**At4g08580 (microfibrillar-associated protein-related), Arabidopsis thaliana**

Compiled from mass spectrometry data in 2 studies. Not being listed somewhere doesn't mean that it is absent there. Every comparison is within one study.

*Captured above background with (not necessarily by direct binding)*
• ACINUS-TurboID vs TurboID-YFP control [streptavidin pull-downs from 10-day-old Arabidopsis thaliana seedlings]: 8.6× (n=3)
• SR45-TurboID vs TurboID-YFP control [streptavidin pull-downs from 10-day-old Arabidopsis thaliana seedlings]: quantified only in SR45-TurboID (n=3)
• RSB-TurboID pull-down vs YFP-TurboID control [streptavidin pull-downs from biotin-treated Arabidopsis thaliana seedlings expressing TurboID fusions]: 8.5× (n=3)